Dock3 Dedicator of cytokinesis protein 3, Mus musculus [Q8CIQ7]

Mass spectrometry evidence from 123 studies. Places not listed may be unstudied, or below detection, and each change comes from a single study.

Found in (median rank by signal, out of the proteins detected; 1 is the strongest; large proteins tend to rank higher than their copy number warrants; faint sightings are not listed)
• cortical GFP-negative cells [rank 550 of 3900 (2 studies, 59 to 1000)]
• nucleus accumbens [rank 1100 of 5400 (1 study)]
• thalamus [rank 1400 of 8800 (1 study)]
• cortical neurons [rank 1200 of 6000 (5 studies, 670 to 3000)]
• cortical neurons (Mus musculus with West Nile virus) [rank 1300 of 4800 (1 study)]
• brain [rank 1500 of 5800 (35 studies, middle half 1300 to 2300)]
• medial prefrontal cortex [rank 1100 of 2400 (1 study)]
• prefrontal cortex [rank 1700 of 5600 (4 studies, 680 to 2200)]
• primary neurons [rank 2200 of 9200 (1 study)]
• cultured hippocampal neurons [rank 1600 of 4400 (1 study)]
• hippocampus [rank 1700 of 4800 (30 studies, middle half 1200 to 2300)]
• striatum [rank 1900 of 5700 (7 studies, 500 to 3400)]
• cerebral cortex [rank 1800 of 5000 (13 studies, middle half 1700 to 2200)]
• spermatocytes [rank 2300 of 7000 (1 study)]
• cortex [rank 1800 of 4200 (1 study)]
• frontal cortex [rank 2100 of 5400 (2 studies, 2000 to 2100)]
• olfactory bulb [rank 1800 of 3600 (3 studies, 1300 to 1900)]
• spermatogonia [rank 2600 of 7300 (1 study)]
• skeletal muscle [rank 2000 of 3800 (1 study)]
• cortico-hippocampal neurons [rank 2000 of 3800 (1 study)]
• forebrain excitatory neurons [rank 2300 of 4700 (1 study)]
• round spermatids [rank 3000 of 7000 (1 study)]
• hippocampal neurons [rank 3100 of 7300 (2 studies, 2700 to 3600)]
• ventral tegmental area [rank 2100 of 3200 (1 study)]
• cerebellum [rank 3200 of 6600 (5 studies, 2300 to 4400)]
• hypothalamus [rank 3100 of 6300 (5 studies, 2200 to 3600)]
• testis [rank 4000 of 8900 (2 studies, 3000 to 5100)]
• midbrain [rank 3100 of 5100 (1 study)]
• dorsal root ganglion [rank 4600 of 8800 (2 studies)]

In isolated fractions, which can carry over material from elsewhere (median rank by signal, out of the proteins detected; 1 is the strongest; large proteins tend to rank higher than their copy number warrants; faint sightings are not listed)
• cerebral cortex, synaptoneurosomes [rank 380 of 8600 (1 study)]
• brain, membranes [rank 520 of 4300 (2 studies, 510 to 520)]
• dermal microvascular endothelial cells, extracellular vesicles [rank 840 of 3300 (1 study)]
• cerebral cortex, synaptosomes [rank 1500 of 6400 (2 studies, 1100 to 1800)]
• hippocampus, synaptosomes [rank 1300 of 5000 (3 studies, 1300 to 2200)]
• cerebral cortex, cytosol [rank 2300 of 8200 (1 study)]

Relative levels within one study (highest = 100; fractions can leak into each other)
• brain 100, kidney 69, liver 33
• brain 100, kidney 38, liver 37
• olfactory bulb 100, frontal cortex 84, striatum 67, septum 65, down to cerebellum 43

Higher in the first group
• E15.5 vs E14 [neocortex lysate of CD-1 mice]: 2.9x (n=3)
• zygotene vs leptotene spermatocytes [sorted male germ cells from mouse testis]: 1.8x (n=3)

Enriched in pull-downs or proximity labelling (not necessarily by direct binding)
• PSD95 turboID vs cytosolic turboID [streptavidin pull-downs of biotinylated proteins from mouse cortical neurons]: 3.1x (n=2)
• Homer1 turboID vs cytosolic turboID [streptavidin pull-downs of biotinylated proteins from mouse cortical neurons]: 2.5x (n=2)
• PSD95 turboID vs no turboID [streptavidin pull-downs of biotinylated proteins from mouse cortical neurons]: 8.4x (n=2)
• PSD95 intrabody-TurboID vs control TurboID, wild-type mice, 1 month [biotinylated proteins captured from hippocampal CA1 pyramidal neurons of mice]: 2.7x (n=4)
• PSD95 intrabody-TurboID vs control TurboID, AppNL-G-F mice, 1 month [biotinylated proteins captured from hippocampal CA1 pyramidal neurons of mice]: 2.5x (n=4)
• PSD95 intrabody-TurboID vs control TurboID, wild-type mice, 6 months [biotinylated proteins captured from hippocampal CA1 pyramidal neurons of mice]: 2.7x (n=4)
• PSD95 intrabody-TurboID vs control TurboID, AppNL-G-F mice, 6 months [biotinylated proteins captured from hippocampal CA1 pyramidal neurons of mice]: 2.8x (n=4); this study has 3 more such comparisons
• PSD-targeted TurboID vs no TurboID [streptavidin pull-downs from somatosensory cortex of Tlx3-Cre mice (layer 5 IT neurons)]: 21x (n=2)
• PSD-targeted TurboID vs cytoplasmic TurboID [streptavidin pull-downs from somatosensory cortex of Tlx3-Cre mice (layer 5 IT neurons)]: 2.8x (n=3)
• PSD-targeted TurboID vs no TurboID [streptavidin pull-downs from somatosensory cortex of Sim1-Cre mice (layer 5 PT neurons)]: 22x (n=2)
• PSD-targeted TurboID vs cytoplasmic TurboID [streptavidin pull-downs from somatosensory cortex of Sim1-Cre mice (layer 5 PT neurons)]: 2.8x (n=3)

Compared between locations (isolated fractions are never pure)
• isolated brain endothelial cells vs full brain tissue [Mus musculus]: 62x lower (n=4)
• cerebellum vs frontal cortex [Mus musculus]: 2x lower (n=8)
• kidney vs brain [Mus musculus]: 1.5x lower (n=2)
• kidney vs brain [Mus musculus]: 2.6x lower (n=2)
• liver vs brain [Mus musculus]: 3x lower (n=2)
• liver vs brain [Mus musculus]: 2.8x lower (n=2)